Optineurin (OPTN) in Macaca fascicularis [Q95KA2]

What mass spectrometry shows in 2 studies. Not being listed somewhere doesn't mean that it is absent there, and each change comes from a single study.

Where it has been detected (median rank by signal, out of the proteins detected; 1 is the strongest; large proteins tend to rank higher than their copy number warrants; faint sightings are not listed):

• spinal cord  #1700 of 5200 (1 study)
• cerebral cortex  #1900 of 5300 (1 study)

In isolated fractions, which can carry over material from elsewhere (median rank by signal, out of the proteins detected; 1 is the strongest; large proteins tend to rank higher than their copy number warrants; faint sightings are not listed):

• cerebral cortex, synaptosomes  #2200 of 7900 (1 study)